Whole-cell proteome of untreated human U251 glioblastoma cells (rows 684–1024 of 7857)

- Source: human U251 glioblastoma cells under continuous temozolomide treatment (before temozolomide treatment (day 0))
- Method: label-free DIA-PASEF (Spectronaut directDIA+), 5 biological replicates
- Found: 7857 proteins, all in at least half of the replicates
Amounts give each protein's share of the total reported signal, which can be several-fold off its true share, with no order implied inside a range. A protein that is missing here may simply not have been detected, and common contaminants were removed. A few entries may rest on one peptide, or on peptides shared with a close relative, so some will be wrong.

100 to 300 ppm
gene	protein_id	description
ABCF1	Q8NE71	ATP-binding cassette sub-family F member 1
ABCF2	Q9UG63	ATP-binding cassette sub-family F member 2
ACAA2	P42765	3-ketoacyl-CoA thiolase, mitochondrial
ACACA	Q13085	Acetyl-CoA carboxylase 1
ACADM	P11310	Medium-chain specific acyl-CoA dehydrogenase, mitochondrial
ACP1	P24666	Low molecular weight phosphotyrosine protein phosphatase
ACTL6A	O96019	Actin-like protein 6A
ACTN1	P12814	Alpha-actinin-1
ACTR1B	P42025	Beta-centractin
AK3	Q9UIJ7	GTP:AMP phosphotransferase AK3, mitochondrial
ALDOC	P09972	Fructose-bisphosphate aldolase C
ALYREF	Q86V81	THO complex subunit 4
ANXA10	Q9UJ72	Annexin A10
AP2A1	O95782	AP-2 complex subunit alpha-1
AP2M1	Q96CW1	AP-2 complex subunit mu
AP2S1	P53680	AP-2 complex subunit sigma
ARCN1	P48444	Coatomer subunit delta
ARHGAP18	Q8N392	Rho GTPase-activating protein 18
ARL6IP1	Q15041	ADP-ribosylation factor-like protein 6-interacting protein 1
ARPC1A	Q92747	Actin-related protein 2/3 complex subunit 1A
ASPH	Q12797	Aspartyl/asparaginyl beta-hydroxylase
ATG13	O75143	Autophagy-related protein 13
ATIC	P31939	Bifunctional purine biosynthesis protein ATIC
ATP5F1E/ATP5F1EP2	P56381	ATP synthase F(1) complex subunit epsilon, mitochondrial
ATP5PB	P24539	ATP synthase peripheral stalk subunit b, mitochondrial
ATXN2L	Q8WWM7	Ataxin-2-like protein
BCAP31	P51572	B-cell receptor-associated protein 31
BLM	P54132	RecQ-like DNA helicase BLM
BOP1	Q14137	Ribosome biogenesis protein BOP1
BZW1	Q7L1Q6	eIF5-mimic protein 2
BZW2	Q9Y6E2	eIF5-mimic protein 1
C10orf67	Q8IYJ2	Uncharacterized protein C10orf67, mitochondrial
CAD	P27708	Multifunctional protein CAD
CAP2	P40123	Adenylyl cyclase-associated protein 2
CAPN2	P17655	Calpain-2 catalytic subunit
CAPNS1	P04632	Calpain small subunit 1
CAPZA1	P52907	F-actin-capping protein subunit alpha-1
CAV1	Q03135	Caveolin-1
CBFB	Q13951	Core-binding factor subunit beta
CCAR1	Q8IX12	Cell division cycle and apoptosis regulator protein 1
CD59	P13987	CD59 glycoprotein
CD9	P21926	CD9 antigen
CDV3	Q9UKY7	Protein CDV3 homolog
CELSR2	Q9HCU4	Cadherin EGF LAG seven-pass G-type receptor 2
CFAP20	Q9Y6A4	Cilia- and flagella-associated protein 20
CHCHD2P9/CHCHD2	Q5T1J5	Putative coiled-coil-helix-coiled-coil-helix domain-containing protein CHCHD2P9, mitochondrial
CHORDC1	Q9UHD1	Cysteine and histidine-rich domain-containing protein 1
CIAPIN1	Q6FI81	Anamorsin
CLNS1A	P54105	Methylosome subunit pICln
CLTB	P09497	Clathrin light chain B
CLUH	O75153	Clustered mitochondria protein homolog
CNN2	Q99439	Calponin-2
CNP	P09543	2',3'-cyclic-nucleotide 3'-phosphodiesterase
COLGALT1	Q8NBJ5	Procollagen galactosyltransferase 1
COPB1	P53618	Coatomer subunit beta
COX4I1	P13073	Cytochrome c oxidase subunit 4 isoform 1, mitochondrial
COX6B1	P14854	Cytochrome c oxidase subunit 6B1
COX7A2	P14406	Cytochrome c oxidase subunit 7A2, mitochondrial
CRIP2	P52943	Cysteine-rich protein 2
CSDE1	O75534	Cold shock domain-containing protein E1
CSK	P41240	Tyrosine-protein kinase CSK
CSNK2B	P67870	Casein kinase II subunit beta
CTPS1	P17812	CTP synthase 1
CYB5B	O43169	Cytochrome b5 type B
CYCS	P99999	Cytochrome c
CYP4F2	P78329	Cytochrome P450 4F2
CYRIB	Q9NUQ9	CYFIP-related Rac1 interactor B
DAZAP1	Q96EP5	DAZ-associated protein 1
DBN1	Q16643	Drebrin
DCK	P27707	Deoxycytidine kinase
DCTN2	Q13561	Dynactin subunit 2
DCXR	Q7Z4W1	L-xylulose reductase
DDAH1	O94760	N(G),N(G)-dimethylarginine dimethylaminohydrolase 1
DDT	P30046	D-dopachrome decarboxylase
DDX18	Q9NVP1	ATP-dependent RNA helicase DDX18
DDX19A	Q9NUU7	ATP-dependent RNA helicase DDX19A
DDX46	Q7L014	Probable ATP-dependent RNA helicase DDX46
DECR1	Q16698	2,4-dienoyl-CoA reductase [(3E)-enoyl-CoA-producing], mitochondrial
DENR	O43583	Density-regulated protein
DIABLO	Q9NR28	Diablo IAP-binding mitochondrial protein
DKC1	O60832	H/ACA ribonucleoprotein complex subunit DKC1
DLD	P09622	Dihydrolipoyl dehydrogenase, mitochondrial
DNAJB6	O75190	DnaJ homolog subfamily B member 6
DNAJC7	Q99615	DnaJ homolog subfamily C member 7
DNAJC8	O75937	DnaJ homolog subfamily C member 8
DNMT1	P26358	DNA (cytosine-5)-methyltransferase 1
DNPEP	Q9ULA0	Aspartyl aminopeptidase
DPP3	Q9NY33	Dipeptidyl peptidase 3
DRG2	P55039	Developmentally-regulated GTP-binding protein 2
DTYMK	P23919	Thymidylate kinase
EIF2A	Q9BY44	Eukaryotic translation initiation factor 2A
EIF2S2	P20042	Eukaryotic translation initiation factor 2 subunit 2
EIF3A	Q14152	Eukaryotic translation initiation factor 3 subunit A
EIF3D	O15371	Eukaryotic translation initiation factor 3 subunit D
EIF3K	Q9UBQ5	Eukaryotic translation initiation factor 3 subunit K
EIF4E	P06730	Eukaryotic translation initiation factor 4E
EIF4G2	P78344	Eukaryotic translation initiation factor 4 gamma 2
ELOC	Q15369	Elongin-C
EMC1	Q8N766	ER membrane protein complex subunit 1
EMD	P50402	Emerin
EML4	Q9HC35	Echinoderm microtubule-associated protein-like 4
ENSA	O43768	Alpha-endosulfine
EPHX1	P07099	Epoxide hydrolase 1
ERLIN2	O94905	Erlin-2
ESYT1	Q9BSJ8	Extended synaptotagmin-1
ETFA	P13804	Electron transfer flavoprotein subunit alpha, mitochondrial
FARSA	Q9Y285	Phenylalanine--tRNA ligase alpha subunit
FARSB	Q9NSD9	Phenylalanine--tRNA ligase beta subunit
FH	P07954	Fumarate hydratase, mitochondrial
FXR1	P51114	RNA-binding protein FXR1
GCN1	Q92616	Stalled ribosome sensor GCN1
GDI1	P31150	Rab GDP dissociation inhibitor alpha
GFM1	Q96RP9	Elongation factor G, mitochondrial
GFPT1	Q06210	Glutamine--fructose-6-phosphate aminotransferase [isomerizing] 1
GFPT2	O94808	Glutamine--fructose-6-phosphate aminotransferase [isomerizing] 2
GFUS	Q13630	GDP-L-fucose synthase
GGH	Q92820	Gamma-glutamyl hydrolase
GLOD4	Q9HC38	Glyoxalase domain-containing protein 4
GLS	O94925	Glutaminase kidney isoform, mitochondrial
GMFB	P60983	Glia maturation factor beta
GNAS	P63092	Guanine nucleotide-binding protein G(s) subunit alpha isoforms short
GNB1	P62873	Guanine nucleotide-binding protein G(I)/G(S)/G(T) subunit beta-1
GNPDA1	P46926	Glucosamine-6-phosphate deaminase 1
GORASP2	Q9H8Y8	Golgi reassembly-stacking protein 2
GRB2	P62993	Growth factor receptor-bound protein 2
GRHPR	Q9UBQ7	Glyoxylate reductase/hydroxypyruvate reductase
GSR	P00390	Glutathione reductase, mitochondrial
GSTK1	Q9Y2Q3	Glutathione S-transferase kappa 1
GTPBP4	Q9BZE4	GTP-binding protein 4
HCFC1	P51610	Host cell factor 1
HDGFL2	Q7Z4V5	Hepatoma-derived growth factor-related protein 2
HDLBP	Q00341	Vigilin
HEXB	P07686	Beta-hexosaminidase subunit beta
HMGB2	P26583	High mobility group protein B2
HMGB3	O15347	High mobility group protein B3
HNRNPH2	P55795	Heterogeneous nuclear ribonucleoprotein H2
HNRNPUL2	Q1KMD3	Heterogeneous nuclear ribonucleoprotein U-like protein 2
HSPA4L	O95757	Heat shock 70 kDa protein 4L
IARS1	P41252	Isoleucine--tRNA ligase, cytoplasmic
IGF2BP2	Q9Y6M1	Insulin-like growth factor 2 mRNA-binding protein 2
IL18	Q14116	Interleukin-18
IMPA1	P29218	Inositol monophosphatase 1
IPO5	O00410	Importin-5
IQCM	A0A1B0GVH7	IQ domain-containing protein M
IST1	P53990	IST1 homolog
ITGA3	P26006	Integrin alpha-3
ITGB6	P18564	Integrin beta-6
KARS1	Q15046	Lysine--tRNA ligase
KCTD12	Q96CX2	BTB/POZ domain-containing protein KCTD12
KIF5B	P33176	Kinesin-1 heavy chain
KIF5C	O60282	Kinesin heavy chain isoform 5C
KNL1	Q8NG31	Outer kinetochore KNL1 complex subunit KNL1
LAMP1	P11279	Lysosome-associated membrane glycoprotein 1
LANCL1	O43813	Glutathione S-transferase LANCL1
LARP1	Q6PKG0	La-related protein 1
LGALS3BP	Q08380	Galectin-3-binding protein
LONP1	P36776	Lon protease homolog, mitochondrial
LSM6	P62312	U6 snRNA-associated Sm-like protein LSm6
LSM8	O95777	U6 snRNA-associated Sm-like protein LSm8
LTA4H	P09960	Leukotriene A-4 hydrolase
LUC7L2	Q9Y383	Putative RNA-binding protein Luc7-like 2
MACROH2A1	O75367	Core histone macro-H2A.1
MAGED2	Q9UNF1	Melanoma-associated antigen D2
MARK4	Q96L34	MAP/microtubule affinity-regulating kinase 4
MARS1	P56192	Methionine--tRNA ligase, cytoplasmic
MBOAT7	Q96N66	Membrane-bound acylglycerophosphatidylinositol O-acyltransferase MBOAT7
MCCC2	Q9HCC0	Methylcrotonoyl-CoA carboxylase beta chain, mitochondrial
MCM5	P33992	DNA replication licensing factor MCM5
MCTS1	Q9ULC4	Malignant T-cell-amplified sequence 1
MIEF1	Q9NQG6	Mitochondrial dynamics protein MIEF1
MLEC	Q14165	Malectin
MOGS	Q13724	Mannosyl-oligosaccharide glucosidase
MSH6	P52701	DNA mismatch repair protein Msh6
MT-ATP8	P03928	ATP synthase F(0) complex subunit 8
MT-CO2	P00403	Cytochrome c oxidase subunit 2
MTA2	O94776	Metastasis-associated protein MTA2
MTAP	Q13126	S-methyl-5'-thioadenosine phosphorylase
MTCH2	Q9Y6C9	Mitochondrial carrier homolog 2
MTHFD1L	Q6UB35	Monofunctional C1-tetrahydrofolate synthase, mitochondrial
MTHFD2	P13995	Bifunctional methylenetetrahydrofolate dehydrogenase/cyclohydrolase, mitochondrial
MTPN	P58546	Myotrophin
MYO1B	O43795	Unconventional myosin-Ib
MYO1C	O00159	Unconventional myosin-Ic
MYOF	Q9NZM1	Myoferlin
NAA10	P41227	N-alpha-acetyltransferase 10
NAE1	Q13564	NEDD8-activating enzyme E1 regulatory subunit
NAMPT	P43490	Nicotinamide phosphoribosyltransferase
NAP1L4	Q99733	Nucleosome assembly protein 1-like 4
NAPA	P54920	Alpha-soluble NSF attachment protein
NAT10	Q9H0A0	RNA cytidine acetyltransferase
NCAPD2	Q15021	Condensin complex subunit 1
NCBP2	P52298	Nuclear cap-binding protein subunit 2
NCKAP1	Q9Y2A7	Nck-associated protein 1
NDUFAF2	Q8N183	NADH dehydrogenase [ubiquinone] 1 alpha subcomplex assembly factor 2
NDUFS1	P28331	NADH-ubiquinone oxidoreductase 75 kDa subunit, mitochondrial
NDUFV1	P49821	NADH dehydrogenase [ubiquinone] flavoprotein 1, mitochondrial
NHERF2	Q15599	Na(+)/H(+) exchange regulatory cofactor NHE-RF2
NIBAN2	Q96TA1	Protein Niban 2
NIN	Q8N4C6	Ninein
NLRP13	Q86W25	NACHT, LRR and PYD domains-containing protein 13
NOP56	O00567	Nucleolar protein 56
NOP58	Q9Y2X3	Nucleolar protein 58
NPLOC4	Q8TAT6	Nuclear protein localization protein 4 homolog
NRAS	P01111	GTPase NRas
NSF	P46459	Vesicle-fusing ATPase
NSFL1C	Q9UNZ2	NSFL1 cofactor p47
NUDC	Q9Y266	Nuclear migration protein nudC
NUDCD1	Q96RS6	NudC domain-containing protein 1
NUDCD2	Q8WVJ2	NudC domain-containing protein 2
NUP210	Q8TEM1	Nuclear pore membrane glycoprotein 210
OCIAD1	Q9NX40	OCIA domain-containing protein 1
OCIAD2	Q56VL3	OCIA domain-containing protein 2
OGDH	Q02218	2-oxoglutarate dehydrogenase complex component E1
OTUB1	Q96FW1	Ubiquitin thioesterase OTUB1
P4HA1	P13674	Prolyl 4-hydroxylase subunit alpha-1
PALLD	Q8WX93	Palladin
PDCD5	O14737	Programmed cell death protein 5
PDLIM4	P50479	PDZ and LIM domain protein 4
PFAS	O15067	Phosphoribosylformylglycinamidine synthase
PFKM	P08237	ATP-dependent 6-phosphofructokinase, muscle type
PGLS	O95336	6-phosphogluconolactonase
PGM2	Q96G03	Phosphopentomutase
PGM3	O95394	Phosphoacetylglucosamine mutase
PGRMC1	O00264	Membrane-associated progesterone receptor component 1
PHF5A	Q7RTV0	PHD finger-like domain-containing protein 5A
PITPNB	P48739	Phosphatidylinositol transfer protein beta isoform
PLIN3	O60664	Perilipin-3
PMPCB	O75439	Mitochondrial-processing peptidase subunit beta
POR	P16435	NADPH--cytochrome P450 reductase
POTEF	A5A3E0	POTE ankyrin domain family member F
POU6F2	P78424	POU domain, class 6, transcription factor 2
PPIF	P30405	Peptidyl-prolyl cis-trans isomerase F, mitochondrial
PPM1G	O15355	Protein phosphatase 1G
PPP1CA	P62136	Serine/threonine-protein phosphatase PP1-alpha catalytic subunit
PPP2CB	P62714	Serine/threonine-protein phosphatase 2A catalytic subunit beta isoform
PPP2R1B	P30154	Serine/threonine-protein phosphatase 2A 65 kDa regulatory subunit A beta isoform
PRKAR1A	P10644	cAMP-dependent protein kinase type I-alpha regulatory subunit
PRMT5	O14744	Protein arginine N-methyltransferase 5
PRPF40A	O75400	Pre-mRNA-processing factor 40 homolog A
PSAP	P07602	Prosaposin
PSMB4	P28070	Proteasome subunit beta type-4
PSMB6	P28072	Proteasome subunit beta type-6
PSMC5	P62195	26S proteasome regulatory subunit 8
PSMD1	Q99460	26S proteasome non-ATPase regulatory subunit 1
PSME1	Q06323	Proteasome activator complex subunit 1
PSME2	Q9UL46	Proteasome activator complex subunit 2
PSMG1	O95456	Proteasome assembly chaperone 1
PTGES3	Q15185	Prostaglandin E synthase 3
PTK2	Q05397	Focal adhesion kinase 1
PTPN12	Q05209	Tyrosine-protein phosphatase non-receptor type 12
QKI	Q96PU8	KH domain-containing RNA-binding protein QKI
RAB14	P61106	Ras-related protein Rab-14
RAB18	Q9NP72	Ras-related protein Rab-18
RAB5C	P51148	Ras-related protein Rab-5C
RAB6A	P20340	Ras-related protein Rab-6A
RAB8A	P61006	Ras-related protein Rab-8A
RALY	Q9UKM9	RNA-binding protein Raly
RBM39	Q14498	RNA-binding protein 39
RBM4	Q9BWF3	RNA-binding protein 4
RBM8A	Q9Y5S9	RNA-binding protein 8A
RCC1	P18754	Regulator of chromosome condensation
RHEB	Q15382	GTP-binding protein Rheb
RNPEP	Q9H4A4	Aminopeptidase B
RPL36	Q9Y3U8	Large ribosomal subunit protein eL36
RPRD1B	Q9NQG5	Regulation of nuclear pre-mRNA domain-containing protein 1B
RPS21	P63220	Small ribosomal subunit protein eS21
RRBP1	Q9P2E9	Ribosome-binding protein 1
RSL1D1	O76021	Ribosomal L1 domain-containing protein 1
S100A2	P29034	Protein S100-A2
SAFB2	Q14151	Scaffold attachment factor B2
SBDS	Q9Y3A5	Ribosome maturation protein SBDS
SCCPDH	Q8NBX0	Saccharopine dehydrogenase-like oxidoreductase
SDHA	P31040	Succinate dehydrogenase [ubiquinone] flavoprotein subunit, mitochondrial
SEC61A1	P61619	Protein transport protein Sec61 subunit alpha isoform 1
SERBP1	Q8NC51	SERPINE1 mRNA-binding protein 1
SF3A1	Q15459	Splicing factor 3A subunit 1
SF3A3	Q12874	Splicing factor 3A subunit 3
SF3B1	O75533	Splicing factor 3B subunit 1
SH3BGRL	O75368	Adapter SH3BGRL
SH3PXD2B	A1X283	SH3 and PX domain-containing protein 2B
SKP1	P63208	S-phase kinase-associated protein 1
SLC25A12	O75746	Electrogenic aspartate/glutamate antiporter SLC25A12, mitochondrial
SLC25A13	Q9UJS0	Electrogenic aspartate/glutamate antiporter SLC25A13, mitochondrial
SLC2A1	P11166	Solute carrier family 2, facilitated glucose transporter member 1
SLIRP	Q9GZT3	SRA stem-loop-interacting RNA-binding protein, mitochondrial
SMARCA1	P28370	SWI/SNF-related matrix-associated actin-dependent regulator of chromatin subfamily A member 1
SMC1A	Q14683	Structural maintenance of chromosomes protein 1A
SMC2	O95347	Structural maintenance of chromosomes protein 2
SMC4	Q9NTJ3	Structural maintenance of chromosomes protein 4
SNRNP40	Q96DI7	U5 small nuclear ribonucleoprotein 40 kDa protein
SNRNP70	P08621	U1 small nuclear ribonucleoprotein 70 kDa
SNRPD3	P62318	Small nuclear ribonucleoprotein Sm D3
SNX2	O60749	Sorting nexin-2
SON	P18583	Protein SON
SORD	Q00796	Sorbitol dehydrogenase
SPAST	Q9UBP0	Spastin
SRI	P30626	Sorcin
SRM	P19623	Spermidine synthase
SRP54	P61011	Signal recognition particle subunit SRP54
SRP72	O76094	Signal recognition particle subunit SRP72
SRP9	P49458	Signal recognition particle 9 kDa protein
STK26	Q9P289	Serine/threonine-protein kinase 26
STOML2	Q9UJZ1	Stomatin-like protein 2, mitochondrial
STX7	O15400	Syntaxin-7
TBCB	Q99426	Tubulin-folding cofactor B
TFG	Q92734	Protein TFG
TIMM44	O43615	Mitochondrial import inner membrane translocase subunit TIM44
TM9SF2	Q99805	Transmembrane 9 superfamily member 2
TMCO1	Q9UM00	Calcium load-activated calcium channel
TMED10	P49755	Transmembrane emp24 domain-containing protein 10
TMED9	Q9BVK6	Transmembrane emp24 domain-containing protein 9
TOMM34	Q15785	Mitochondrial import receptor subunit TOM34
TPD52	P55327	Tumor protein D52
TPD52L2	O43399	Tumor protein D54
TRIM25	Q14258	E3 ubiquitin/ISG15 ligase TRIM25
TRIP6	Q15654	Thyroid receptor-interacting protein 6
TUBA1C	Q9BQE3	Tubulin alpha-1C chain
TWF2	Q6IBS0	Twinfilin-2
TXNRD1	Q16881	Thioredoxin reductase 1, cytoplasmic
UBA2	Q9UBT2	SUMO-activating enzyme subunit 2
UBE2I	P63279	SUMO-conjugating enzyme UBC9
UBE2K	P61086	Ubiquitin-conjugating enzyme E2 K
UBE2L3	P68036	Ubiquitin-conjugating enzyme E2 L3
UBE2V2	Q15819	Ubiquitin-conjugating enzyme E2 variant 2
UCHL3	P15374	Ubiquitin carboxyl-terminal hydrolase isozyme L3
UFD1	Q92890	Ubiquitin recognition factor in ER-associated degradation protein 1
UGGT1	Q9NYU2	UDP-glucose:glycoprotein glucosyltransferase 1
UGP2	Q16851	UTP--glucose-1-phosphate uridylyltransferase
UQCRC2	P22695	Cytochrome b-c1 complex subunit 2, mitochondrial
USO1	O60763	General vesicular transport factor p115
VAV2	P52735	Guanine nucleotide exchange factor VAV2
VBP1	P61758	Prefoldin subunit 3
VDAC3	Q9Y277	Non-selective voltage-gated ion channel VDAC3
VPS35	Q96QK1	Vacuolar protein sorting-associated protein 35
VTA1	Q9NP79	Vacuolar protein sorting-associated protein VTA1 homolog
WDR12	Q9GZL7	Ribosome biogenesis protein WDR12
WDR33	Q9C0J8	pre-mRNA 3' end processing protein WDR33
WDR77	Q9BQA1	Methylosome protein WDR77
XRN2	Q9H0D6	5'-3' exoribonuclease 2
ZC3HAV1	Q7Z2W4	Zinc finger CCCH-type antiviral protein 1
ZFR	Q96KR1	Zinc finger RNA-binding protein